ZEAMMB73_Zm00001d038579, Phosphoglycerate kinase in Zea mays

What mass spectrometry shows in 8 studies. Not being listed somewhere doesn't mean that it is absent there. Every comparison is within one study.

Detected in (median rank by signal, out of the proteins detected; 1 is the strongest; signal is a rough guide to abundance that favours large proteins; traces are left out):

leaf: #34 of 1500 (3 studies, 17 to 37)
leaf (Zea mays with Bipolaris maydis): #65 of 680 (1 study)
callus: #770 of 1400 (1 study)
root (Zea mays with Herbaspirillum seropedicae): #690 of 1000 (1 study)
root: #1100 of 2200 (1 study)

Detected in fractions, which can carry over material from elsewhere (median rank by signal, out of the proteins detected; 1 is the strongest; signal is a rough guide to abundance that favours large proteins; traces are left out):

leaf, depleted of abundant proteins: #3 of 2100 (1 study)

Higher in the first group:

callus induced from immature embryo (one month) vs immature embryo — callus induced in culture from immature zygotic embryos of maize Tuxpeño VS-535 vs immature zygotic embryos of maize Tuxpeño VS-535 — 2-fold (n=3)
callus induced from mature embryo (one month) vs mature embryo — callus induced in culture from mature zygotic embryos of maize Tuxpeño VS-535 vs mature zygotic embryos of maize Tuxpeño VS-535 — 2.4-fold (n=3)

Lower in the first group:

drought (10 days) vs well-watered, in inbred B73 — RuBisCO-depleted leaf extracts of maize inbred B73 — 1.8-fold (n=3)
PEG osmotic stress vs control in tolerant line — leaves of popcorn maize seedlings of the osmotic-tolerant inbred line 1824-2 — 4.1-fold (n=3)
PEG osmotic stress vs control in sensitive line — leaves of popcorn maize seedlings of the osmotic-sensitive inbred line 1877-3 — 7.7-fold (n=3)